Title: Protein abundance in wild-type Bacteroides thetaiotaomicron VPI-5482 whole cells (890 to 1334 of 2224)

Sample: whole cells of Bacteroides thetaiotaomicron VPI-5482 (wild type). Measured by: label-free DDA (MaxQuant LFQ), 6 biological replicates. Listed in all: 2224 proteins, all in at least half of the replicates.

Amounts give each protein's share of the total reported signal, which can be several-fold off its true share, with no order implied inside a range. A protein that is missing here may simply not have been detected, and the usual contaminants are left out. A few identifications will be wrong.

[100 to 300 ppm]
argH – Argininosuccinate lyase
argR – Arginine repressor
aroA – 3-phosphoshikimate 1-carboxyvinyltransferase (EC 2.5.1.19) (5-enolpyruvylshikimate-3-phosphate synthase) (EPSP synthase) (EPSPS)
asnA – Aspartate--ammonia ligase
atpH – ATP synthase subunit delta
BT_0029 – SusC homolog
BT_0121 – Transcriptional regulator, ArsR family
BT_0128 – Lipoprotein
BT_0152 – Acetyl esterase (Acetylxylosidase)
BT_0187 – Possible Pirin family protein
BT_0239 – Thiol:disulfide interchange protein
BT_0251 – Dolichol-phosphate mannosyltransferase
BT_0266 – Galactose-binding-like protein
BT_0304 – Acriflavine resistance protein A
BT_0309 – Dihydrolipoyl dehydrogenase (EC 1.8.1.4)
BT_0319 – SusD/RagB family nutrient-binding outer membrane lipoprotein
BT_0322 – Putative oxidoreductase
BT_0333 – 4Fe-4S ferredoxin, iron-sulfur binding protein
BT_0379 – UDP-glucose 6-dehydrogenase (EC 1.1.1.22)
BT_0381 – Galactowaldenase (UDP-galactose 4-epimerase)
BT_0417 – PCMD domain-containing protein
BT_0421 – Tetratricopeptide repeat (TPR) family protein
BT_0428 – Phenylacetate-coenzyme A ligase (EC 6.2.1.30) (Phenylacetyl-CoA ligase)
BT_0433 – Putative xylose repressor
BT_0456 – Beta-hexosaminidase
BT_0542 – tRNA/rRNA methyltransferase, SpoU-like protein
BT_0555 – Amidophosphoribosyltransferase
BT_0577 – LysM-repeat protein
BT_0578 – Excinuclease ABC subunit A
BT_0591 – DUF3078 domain-containing protein
BT_0614 – Putative tyrosine-protein kinase in cps region
BT_0643 – Uncharacterized RNA methyltransferase BT_0643
BT_0657 – DNA helicase (EC 3.6.4.12)
BT_0658 – Gly-zipper_Omp domain-containing protein
BT_0680 – Cation efflux system protein czcA
BT_0712 – ATP synthase epsilon chain
BT_0747 – Putative phosphatidylinositol-4-phosphate 5-kinase
BT_0813 – TonB
BT_0854 – DNA methylase
BT_0877 – Ferredoxin domain containing protein
BT_0912 – DNA-binding protein HU
BT_0926 – ABC-type transport, permease protein
BT_0970 – D-ribitol-5-phosphate phosphatase
BT_1008 – Xylanase
BT_1015 – Putative oxidoreductase
BT_1036 – Coagulation factor 5/8 type, C-terminal
BT_1038 – Putative secreted endoglycosidase
BT_1039 – SusD homolog
BT_1047 – SusD homolog
BT_1057 – Putative exonuclease
BT_1066 – DUF3575 domain-containing protein
BT_1076 – Two-component system response regulator
BT_1077 – Putative aspartate aminotransferase
BT_1086 – Putative oligopeptide transporter
BT_1088 – PorV domain-containing protein
BT_1149 – Type II restriction enzyme HpaII
BT_1161 – Aminopeptidase
BT_1218 – Abasic site processing protein (EC 3.4.-.-)
BT_1344 – Glycoside transferase family 4
BT_1345 – Glycosyltransferase
BT_1351 – Glucose-1-phosphate cytidylyltransferase
BT_1360 – tRNA/rRNA methyltransferase
BT_1361 – DNA repair protein RecN (Recombination protein N)
BT_1449 – Biotin carboxylase (EC 6.3.4.14) (Acetyl-coenzyme A carboxylase biotin carboxylase subunit A)
BT_1450 – Propionyl-CoA carboxylase beta chain
BT_1456 – Thioredoxin (TRX)
BT_1485 – DUF5106 domain-containing protein
BT_1488 – Putative cell surface protein
BT_1496 – Hemolysin-related protein, containing CBS domain
BT_1502 – DUF4988 domain-containing protein
BT_1529 – Two-component system response regulator
BT_1533 – Putative ABC transporter permease component
BT_1537 – Putative NADH dehydrogenase
BT_1542 – Putative pyridine nucleotide-disulfide oxidoreductase
BT_1555 – 2-nitropropane dioxygenase-like dioxygenase
BT_1573 – Porin-like protein
BT_1580 – Lactoylglutathione lyase
BT_1634 – Putative aminoglycoside phosphotransferase
BT_1680 – Putative NADH dehydrogenase/NAD(P)H nitroreductase
BT_1693 – Periplasmic linker protein, putative multidrug resistance protein
BT_1694 – Transporter, AcrB/D/F family
BT_1695 – Outer membrane efflux protein
BT_1700 – AAA-ATPase_like domain-containing protein
BT_1730 – dTDP-4-dehydrorhamnose reductase (EC 1.1.1.133)
BT_1746 – AAA_14 domain-containing protein
BT_1783 – Cation/H+ antiporter
BT_1826 – MepB protein
BT_1841 – Neutral zinc metallopeptidase
BT_1852 – Cysteine synthase (EC 2.5.1.47)
BT_1939 – Putative outer membrane receptor
BT_1976a – Putative lipoprotein
BT_2035 – Putative ABC transporter ATP-binding protein
BT_2038 – Cation efflux system protein
BT_2041 – Bacterial Ig-like domain (Group 2)
BT_2058 – Putative isoprenyl synthetase
BT_2083 – Lipocalin-like domain-containing protein
BT_2098 – Fe3+ ABC transporter, periplasmic iron-binding protein
BT_2103 – Transcriptional regulator
BT_2123 – Glycerol-3-phosphate dehydrogenase (EC 1.1.1.94)
BT_2126 – DUF4358 domain-containing protein
BT_2134 – Putative HD superfamily hydrolase
BT_2154 – Putative long-chain-fatty-acid--CoA ligase
BT_2166 – Two-component system sensor histidine kinase
BT_2172 – SusC homolog
BT_2179 – Putative DNA mismatch repair protein
BT_2211 – Putative transmembrane protein
BT_2251 – Putative membrane fusion protein
BT_2369 – Putative lipoprotein
BT_2402 – Phosphoglycerate mutase
BT_2435 – MarR family transcriptional regulator
BT_2497 – Membrane fusion efflux protein
BT_2542 – Putative haloacid dehalogenase-like hydrolase
BT_2547 – Fe-S metabolism associated SufE
BT_2606 – DUF1016 domain-containing protein
BT_2629 – Putative alpha-1,2-mannosidase
BT_2632 – Metal-independent alpha-mannosidase
BT_2662 – Alpha-galactosidase (EC 3.2.1.22) (Melibiase)
BT_2676 – OMP_b-brl domain-containing protein
BT_2676a – DUF4377 domain-containing protein
BT_2685 – Transcriptional regulator
BT_2686 – Putative cation efflux transporter
BT_2691 – Methenyltetrahydrofolate cyclohydrolase
BT_2693 – glutamate formimidoyltransferase (EC 2.1.2.5)
BT_2743 – Putative aminopeptidase
BT_2760 – Corrinoid adenosyltransferase
BT_2783 – Transcriptional regulator
BT_2796 – YfhO family protein
BT_2799 – Putative PfkB family carbohydrate kinase
BT_2821 – SusD homolog
BT_2834 – Peptidyl-dipeptidase
BT_2845 – Possible thiol-disulfide oxidoreductase
BT_2932 – Transcriptional regulator
BT_2946 – Glycoside transferase family 4
BT_3032 – N-acetyltransferase
BT_3081 – Putative pectin degradation protein
BT_3117 – 2-dehydropantoate 2-reductase (EC 1.1.1.169) (Ketopantoate reductase)
BT_3233 – Galactose mutarotase-like protein
BT_3238 – SusD homolog
BT_3240 – SusC homolog
BT_3255 – Putative N6-adenine-specific DNA methylase
BT_3293 – Beta-galactosidase (EC 3.2.1.23) (Lactase)
BT_3294 – Putative alpha-glucosidase
BT_3305 – Fructokinase
BT_3313 – DUF5125 domain-containing protein
BT_3325 – Outer membrane protein
BT_3340 – Beta-galactosidase (EC 3.2.1.23) (Lactase)
BT_3342 – DUF3108 domain-containing protein
BT_3365 – Glycoside transferase family 2
BT_3374 – Putative carbamoyl-phosphate-synthetase
BT_3409 – cysteine desulfurase (EC 2.8.1.7)
BT_3549 – Acetylornithine deacetylase
BT_3558 – Putative endonuclease
BT_3566 – Glycoamylase-like domain-containing protein
BT_3583 – Putative dehydrogenase
BT_3622 – Glycoside transferase family 2
BT_3637 – AAA-ATPase_like domain-containing protein
BT_3714 – Phospholipid/glycerol acyltransferase
BT_3716 – Rhodanese-like protein
BT_3756 – Transcriptional regulator
BT_3770 – Transcriptional regulator
BT_3773 – Alpha-1,2-mannosidase, putative
BT_3801 – RteB, two-component system response regulator
BT_3819 – PSP1 C-terminal domain-containing protein
BT_3832 – DUF177 domain-containing protein
BT_3837 – ABC transporter ATP-binding protein
BT_3854 – SusC homolog
BT_3855 – SusD homolog
BT_3856 – DUF3823 domain-containing protein
BT_3861 – Concanavalin A-like lectin/glucanase
BT_3883 – 2-hydroxyhepta-2,4-diene-1,7-dioate isomerase
BT_3893 – DUF975 family protein
BT_3898 – TonB
BT_3899 – Transcriptional regulator
BT_3905 – Putative alkaline protease aprF
BT_3908 – AAA_5 domain-containing protein
BT_3935 – Aminotransferase (EC 2.6.1.-)
BT_3939 – Single-stranded-DNA-specific exonuclease RecJ
BT_3942 – Thioesterase superfamily protein
BT_3949 – DUF4827 domain-containing protein
BT_3963 – Glycoside hydrolase family 92
BT_3965 – Putative alpha-1,2-mannosidase
BT_3975 – 3-dehydroquinate synthase
BT_3985 – Lipoprotein
BT_3986 – Putative patatin-like protein
BT_3988 – Putative peptidoglycan bound protein
BT_3999 – Membrane-bound lytic murein transglycosylase D presursor
BT_4002 – ATPase, ParA family
BT_4005 – NigD-like protein
BT_4049 – Putative ArgK protein with ATPase and kinase domains
BT_4098 – Trk system potassium uptake protein TrkA
BT_4138 – Putative aminotransferase
BT_4184 – Phosphoglycolate phosphatase
BT_4215 – Shikimate 5-dehydrogenase
BT_4243 – Glycosyl hydrolase family 109 protein 1
BT_4261 – DUF4847 domain-containing protein
BT_4334 – FtsK/SpoIIIE family protein
BT_4337 – Beta-hexosaminidase
BT_4339 – Glutamine synthetase
BT_4350 – Tetrapyrrole methylase family protein/MazG family
BT_4360 – DUF3013 family protein
BT_4361 – Tetratricopeptide repeat protein
BT_4376 – Lipopolysaccharide-assembly
BT_4455 – Oxidoreductase, putative glycolate oxidase
BT_4535 – Type I restriction enzyme endonuclease subunit (R protein) (EC 3.1.21.3)
BT_4540 – Putative Type I restriction enzyme MjaXP specificity protein
BT_4556 – NfeD domain-containing protein
BT_4557 – Tetratricopeptide repeat protein
BT_4587 – S4 domain-containing protein
BT_4663 – Two-component system sensor histidine kinase/response
BT_4666 – Putative K+ uptake system protein
BT_4677 – PepSY_like domain-containing protein
BT_4693 – Cation efflux system protein
BT_4713 – Glycoside hydrolase family 29
BT_p548230 – CopG family transcriptional regulator
BT_p548236 – Exo-poly-alpha-D-galacturonosidase
carA – Carbamoyl-phosphate synthase small chain (EC 6.3.5.5) (Carbamoyl-phosphate synthetase glutamine chain)
dnaG – DNA primase (EC 2.7.7.101)
fhs – Formate--tetrahydrofolate ligase
fucI – L-fucose isomerase
hisG – ATP phosphoribosyltransferase
hutU – Urocanate hydratase (Urocanase) (EC 4.2.1.49) (Imidazolonepropionate hydrolase)
ilvD – Dihydroxy-acid dehydratase
ispE – 4-diphosphocytidyl-2-C-methyl-D-erythritol kinase
leuC – 3-isopropylmalate dehydratase large subunit
metAA – Homoserine O-acetyltransferase
miaA2 – tRNA dimethylallyltransferase 2
murB – UDP-N-acetylenolpyruvoylglucosamine reductase
murF – UDP-N-acetylmuramoyl-tripeptide--D-alanyl-D-alanine ligase (EC 6.3.2.10) (D-alanyl-D-alanine-adding enzyme)
murI – Glutamate racemase (EC 5.1.1.3)
nadA – Quinolinate synthase (EC 2.5.1.72)
nfo – Probable endonuclease 4
obg – GTPase Obg
pdxB – Erythronate-4-phosphate dehydrogenase
polA – DNA polymerase I (EC 2.7.7.7)
ppk – Polyphosphate kinase (EC 2.7.4.1) (ATP-polyphosphate phosphotransferase) (Polyphosphoric acid kinase)
priA – Primosomal protein N' (EC 3.6.4.-) (ATP-dependent helicase PriA)
proC – Pyrroline-5-carboxylate reductase (P5C reductase) (P5CR) (EC 1.5.1.2) (PCA reductase)
psd – Phosphatidylserine decarboxylase proenzyme
purU – Formyltetrahydrofolate deformylase (EC 3.5.1.10) (Formyl-FH(4) hydrolase)
pyrK – Dihydroorotate dehydrogenase B (NAD(+)), electron transfer subunit (Dihydroorotate oxidase B, electron transfer subunit)
queF – NADPH-dependent 7-cyano-7-deazaguanine reductase
ribH – 6,7-dimethyl-8-ribityllumazine synthase
rlmN – Probable dual-specificity RNA methyltransferase RlmN
rnfD – Ion-translocating oxidoreductase complex subunit D (EC 7.-.-.-) (Rnf electron transport complex subunit D)
rpe – Ribulose-phosphate 3-epimerase (EC 5.1.3.1)
rsmG – Ribosomal RNA small subunit methyltransferase G
sbcD – Nuclease SbcCD subunit D
speA – Biosynthetic arginine decarboxylase
susC – TonB-dependent receptor SusC
susD – Starch-binding protein SusD
tgt – Queuine tRNA-ribosyltransferase (EC 2.4.2.29) (Guanine insertion enzyme) (tRNA-guanine transglycosylase)
thyA – Thymidylate synthase
trmB – tRNA (guanine-N(7)-)-methyltransferase
trmD – tRNA (guanine-N(1)-)-methyltransferase
tsaD – tRNA N6-adenosine threonylcarbamoyltransferase
udk – Uridine kinase (EC 2.7.1.48) (Cytidine monophosphokinase) (Uridine monophosphokinase)
uvrB – UvrABC system protein B

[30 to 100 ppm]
aroK – Shikimate kinase
BT_0083 – HEPN_RiboL-PSP domain-containing protein
BT_0106 – Riboflavin biosynthesis protein RibD-like protein
BT_0163 – Putative outer membrane protein
BT_0169 – Putative endonuclease/exonuclease/phosphatase
BT_0260 – Acyltransferase family protein
BT_0306 – Outer membrane protein oprM
BT_0323 – OMP_b-brl_2 domain-containing protein
BT_0384 – Glycosyltransferase
BT_0455 – Sialidase (Neuraminidase)
BT_0459 – Beta-hexosaminidase
BT_0504 – TonB-dependent outer membrane receptor
BT_0549 – Putative thioredoxin
BT_0571 – Phenylacetate-coenzyme A ligase (EC 6.2.1.30) (Phenylacetyl-CoA ligase)
BT_0612 – Putative aminotransferase
BT_0613 – Putative membrane protein involved in polysaccharide export
BT_0637 – DNA recombination protein rmuC-like protein
BT_0642 – Pseudouridine synthase (EC 5.4.99.-)
BT_0660 – Prokaryotic ATPase
BT_0685 – Putative Na+/H+ exchanger
BT_0721 – DNA repair and recombination protein, putative helicase
BT_0736 – Uncharacterized transporter BT_0736
BT_0750 – Probable two-component system response regulator
BT_0822 – Putative metallo-beta-lactamase superfamily hydrolase
BT_0898 – ATP-dependent Clp protease
BT_0975 – ThrE domain-containing protein
BT_0988 – Magnesium-transporting ATPase, P-type 1 (EC 7.2.2.14) (Mg(2+) transport ATPase, P-type 1)
BT_1006 – Putative nitroreductase
BT_1032 – Alpha-1,2-mannosidase family protein
BT_1044 – Putative secreted endoglycosidase, GH family 18
BT_1045 – Concanavalin A-like lectin/glucanase
BT_1049 – Putative patatin-like protein
BT_1060 – BetR domain-containing protein
BT_1115 – Aldo/keto reductase
BT_1148 – Putative NADH dehydrogenase/NAD(P)H nitroreductase
BT_1192 – Putative xylanase
BT_1202 – UDP-N-acetylglucosamine 2-epimerase
BT_1205 – Putative ATPase, AAA family
BT_1259 – Choloylglycine hydrolase
BT_1332 – Pyridoxal phosphate homeostasis protein (PLP homeostasis protein)
BT_1335 – Folylpolyglutamate synthase
BT_1342 – Putative UDP-glucuronic acid epimerase
BT_1348 – CDP-abequose synthase
BT_1355 – Chain-length determining protein
BT_1393 – 4-carboxymuconolactone decarboxylase
BT_1425 – DUF541 domain-containing protein
BT_1434 – Transcriptional regulator, putative catabolite control protein A
BT_1507 – DUF4988 domain-containing protein
BT_1553 – SusD homolog
BT_1592 – Ferrous iron transport protein B
BT_1624 – Putative arylsulfatase
BT_1666 – Hydrolase, haloacid dehalogenase-like hydrolase
BT_1675 – Conserved protein, with a conserved TPR domain
BT_1699 – PD-(D/E)XK nuclease superfamily protein
BT_1731 – DUF4924 family protein
BT_1734 – Two-component system sensor histidine kinase/response regulator, hybrid (One component system)
BT_1758 – Glucose/galactose transporter
BT_1764 – Aldose 1-epimerase family protein
BT_1815 – Low-specificity L-threonine aldolase
BT_1842 – Alpha-L-fucosidase
BT_1845 – DNA alkylation repair protein
BT_1853 – Putative sulfatase
BT_1858 – 2-isopropylmalate synthase
BT_1878 – Putative alpha-1,2-mannosidase
BT_1896 – Putative cell surface antigen
BT_1934 – Cyclin-like protein
BT_1936 – HEAT repeat domain-containing protein
BT_1937 – OMP_b-brl_3 domain-containing protein
BT_1972 – Phosphoenolpyruvate synthase/pyruvate phosphate dikinase
BT_1986 – ribose-5-phosphate isomerase (EC 5.3.1.6)
BT_2076 – Acetolactate synthase small subunit (AHAS) (ALS) (EC 2.2.1.6) (Acetohydroxy-acid synthase small subunit)
BT_2077 – Acetolactate synthase (EC 2.2.1.6)
BT_2080 – UPF0597 protein BT_2080
BT_2086 – Choloylglycine hydrolase
BT_2089 – DNA topoisomerase (EC 5.6.2.1) (Omega-protein) (Relaxing enzyme) (Swivelase) (Untwisting enzyme)
BT_2127 – Putative beta-phosphoglucomutase
BT_2128 – Fucose kinase
BT_2237 – Putative MmcQ-like protein
BT_2360 – Transcriptional regulator
BT_2361 – HTH cro/C1-type domain-containing protein
BT_2409 – Putative TonB-dependent outer membrane protein
BT_2440 – 5'-nucleotidase
BT_2505 – GntR family transcriptional regulator
BT_2521 – RNA polymerase sigma-54
BT_2548 – Leucine aminopeptidase
BT_2624 – DUF4361 domain-containing protein
BT_2732 – DUF3467 domain-containing protein
BT_2747 – 3-deoxy-D-manno-octulosonic acid transferase (Kdo transferase) (EC 2.4.99.12) (Lipid IV(A) 3-deoxy-D-manno-octulosonic acid transferase)
BT_2820 – SusC homolog
BT_2885 – Nucleotide sugar transaminase
BT_2944 – Putative UDP-N-acetylglucosamine 2-epimerase
BT_3004 – SWIM Zn-finger domain protein
BT_3006 – Regulator of chromosome condensation, RCC1
BT_3033 – DNA topoisomerase (ATP-hydrolyzing) (EC 5.6.2.2)
BT_3072 – Collagenase
BT_3078 – 5-nitroimidazole antibiotic resistance protein
BT_3083 – Putative ATPase
BT_3128 – dITP/XTP pyrophosphatase
BT_3186 – Dihydrolipoyl dehydrogenase (EC 1.8.1.4)
BT_3248 – Putative metal ABC transporter, ATP-binding protein
BT_3256 – serine O-acetyltransferase (EC 2.3.1.30)
BT_3261 – Octaprenyl-diphosphate synthase
BT_3307 – Cytokinin riboside 5'-monophosphate phosphoribohydrolase (EC 3.2.2.n1)
BT_3309 – Transcriptional regulator
BT_3311 – SusD homolog
BT_3312 – Glucosylceramidase
BT_3314 – Thermostable beta-glucosidase B
BT_3387 – Putative polysaccharide deacetylase
BT_3460 – dGTP triphosphohydrolase
BT_3516 – Arabinan endo-1,5-alpha-L-arabinosidase A
BT_3638 – Na+/H+ anti-porter
BT_3688 – Putative acetyltransferase
BT_3697 – UDP-2,3-diacylglucosamine hydrolase
BT_3711 – PASTA domain-containing protein
BT_3728 – 5-amino-6-(5-phosphoribosylamino)uracil reductase (EC 1.1.1.193) (HTP reductase)]
BT_3732 – SRPBCC family protein
BT_3738 – Two-component system sensor histidine kinase/response regulator, hybrid (One-component system)
BT_3739 – Na+/dicarboxylate or sulfate symporter
BT_3787 – IPT/TIG domain-containing protein
BT_3789 – SusD homolog
BT_3791 – Concanavalin A-like lectin/glucanase
BT_3807 – Putative outer membrane protein
BT_3846 – Peptidyl-prolyl cis-trans isomerase
BT_3859 – GxGYxY motif-containing protein
BT_3860 – Concanavalin A-like lectin/glucanase
BT_3869 – UPF0246 protein BT_3869
BT_3874 – DUF4488 domain-containing protein
BT_3885 – Putative phosphohydrolase, Icc family
BT_3920 – Putative tansport related protein
BT_3974 – Putative AraC-family regulatory protein
BT_4010 – ParB domain-containing protein
BT_4046 – AAA-ATPase_like domain-containing protein
BT_4052 – Putative ABC transporter ATP-binding protein
BT_4063 – NADH dehydrogenase I, chain I
BT_4186 – DUF4861 domain-containing protein
BT_4194 – Putative integral membrane protein
BT_4218 – Phosphate starvation-inducible protein, PhoH
BT_4222 – Putative cell filamentation protein Fic-related protein
BT_4260 – Deoxycytidylate deaminase
BT_4300 – Transcription regulator, CRP family
BT_4328 – Ribosomal RNA small subunit methyltransferase E (EC 2.1.1.193)
BT_4349 – Periplasmic heavy metal sensor
BT_4390 – B3_4 domain-containing protein
BT_4445 – AAA-ATPase_like domain-containing protein
BT_4474 – KamA family protein
BT_4487 – Putative membrane-bound lytic murein transglycosylase
BT_4507 – Beta-lactamase
BT_4508 – SEC-C motif-containing protein
BT_4516 – DUF262 domain-containing protein
BT_4538 – site-specific DNA-methyltransferase (adenine-specific) (EC 2.1.1.72)
BT_4560 – FAD:protein FMN transferase (EC 2.7.1.180) (Flavin transferase)
BT_4564 – Glycoside transferase family 2
BT_4674 – DUF4738 domain-containing protein
BT_4700 – isochorismate synthase (EC 5.4.4.2)
BT_4715 – Non-specific DNA-binding protein Dps
BT_4724 – SusC homolog
BT_p548229 – Fimbrillin family protein
BT_p548232 – DUF551 domain-containing protein
BT_p548235 – Fido domain-containing protein
buk – Probable butyrate kinase
cutC – PF03932 family protein CutC
dnaX – DNA polymerase III subunit gamma/tau (EC 2.7.7.7)
gmk – Guanylate kinase
hcp – Hydroxylamine reductase
hppA – Putative K(+)-stimulated pyrophosphate-energized sodium pump
kdsB – 3-deoxy-manno-octulosonate cytidylyltransferase
leuA – 2-isopropylmalate synthase (EC 2.3.3.13) (Alpha-IPM synthase) (Alpha-isopropylmalate synthase)
lipB – Octanoyltransferase
lolD – Lipoprotein-releasing system ATP-binding protein LolD
mfd – Transcription-repair-coupling factor (TRCF) (EC 3.6.4.-)
mnmG – tRNA uridine 5-carboxymethylaminomethyl modification enzyme MnmG
msrA – Peptide methionine sulfoxide reductase MsrB (EC 1.8.4.12) (Peptide-methionine (R)-S-oxide reductase)]
murA – UDP-N-acetylglucosamine 1-carboxyvinyltransferase
nadE – Glutamine-dependent NAD(+) synthetase (EC 6.3.5.1) (NAD(+) synthase [glutamine-hydrolyzing])
prmA – Ribosomal protein L11 methyltransferase
pth – Peptidyl-tRNA hydrolase
pyrD – Dihydroorotate dehydrogenase B (NAD(+)), catalytic subunit
rimO – Ribosomal protein uS12 methylthiotransferase RimO
rnfB – Ion-translocating oxidoreductase complex subunit B (EC 7.-.-.-) (Rnf electron transport complex subunit B)
rnz – Ribonuclease Z
rsfS – Ribosomal silencing factor RsfS
rsmA – Ribosomal RNA small subunit methyltransferase A
rsmI – Ribosomal RNA small subunit methyltransferase I (EC 2.1.1.198) (16S rRNA 2'-O-ribose C1402 methyltransferase) (rRNA (cytidine-2'-O-)-methyltransferase RsmI)
sucD – Succinate--CoA ligase
susE – Outer membrane protein SusE
susF – Outer membrane protein SusF
thiL – Thiamine-monophosphate kinase (TMP kinase) (Thiamine-phosphate kinase) (EC 2.7.4.16)
uppS – Isoprenyl transferase